== Drosophila melanogaster Anon1A4 (Df31) ==

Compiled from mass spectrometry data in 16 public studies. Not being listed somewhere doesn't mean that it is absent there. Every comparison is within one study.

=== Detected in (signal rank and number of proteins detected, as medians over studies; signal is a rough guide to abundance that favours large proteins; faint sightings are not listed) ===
- S2 cells  #9 of 1400 (1 study)
- S2 cells (Drosophila melanogaster with Cricket paralysis virus)  #16 of 750 (2 studies, 10 to 23)
- S2R+ cells  #50 of 4200 (1 study)
- prepupa  #110 of 6900 (1 study)
- larva  #130 of 5100 (2 studies, 75 to 190)
- embryo  #98 of 1600 (1 study)
- whole body  #600 of 2500 (2 studies, 260 to 950)
- head  #840 of 4600 (2 studies, 720 to 950)
- midgut  #950 of 2400 (1 study)
- testis  #1600 of 5700 (1 study)
- flight muscle  #1000 of 2200 (1 study)

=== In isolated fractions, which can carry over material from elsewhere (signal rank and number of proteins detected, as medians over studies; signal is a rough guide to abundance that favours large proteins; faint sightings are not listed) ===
- L2-4 cells, cytoplasm  #25 of 3300 (1 study)
- L2-4 cells, membranes  #120 of 3900 (1 study)
- L2-4 cells, soluble nuclear extract  #170 of 3800 (1 study)
- L2-4 cells, chromatin  #180 of 3400 (1 study)

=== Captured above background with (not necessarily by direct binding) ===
- Myc-GFP-Hakai long pull-down vs Myc-GFP alone, in GFP-trap pull-downs from Drosophila S2R+ cells: 2.3× (n=2)

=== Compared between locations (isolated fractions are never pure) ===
- jump muscle vs flight muscle, in Drosophila melanogaster: 1.6× lower (n=2)

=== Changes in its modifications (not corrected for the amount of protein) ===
- K162 SUMOylation (diGly remnant on lysine) (O16043): 6xHis-SUMO-TR pull-down vs wild-type control pull-down, in ovaries of adult Drosophila melanogaster, Ni-affinity purified and K-GG enriched: quantified only in His-SUMO (n=3)
- K8 SUMOylation (diGly remnant on lysine) (O16043): 6xHis-SUMO-TR pull-down vs wild-type control pull-down, in ovaries of adult Drosophila melanogaster, Ni-affinity purified and K-GG enriched: quantified only in His-SUMO (n=3)